## 5'-3' exoribonuclease (V5HYK4) in Ixodes ricinus

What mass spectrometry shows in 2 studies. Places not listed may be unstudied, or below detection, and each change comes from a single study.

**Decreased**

  midgut of Ixodes ricinus nymphs | two days of feeding vs unfed | quantified only in unfed (n=3)
  midgut of Ixodes ricinus nymphs | fully fed vs unfed | quantified only in unfed (n=3)
  midgut of adult female Ixodes ricinus ticks | 3 days of feeding vs unfed | quantified only in Unfed (n=3)
  midgut of adult female Ixodes ricinus ticks | 5 days of feeding vs unfed | quantified only in Unfed (n=3)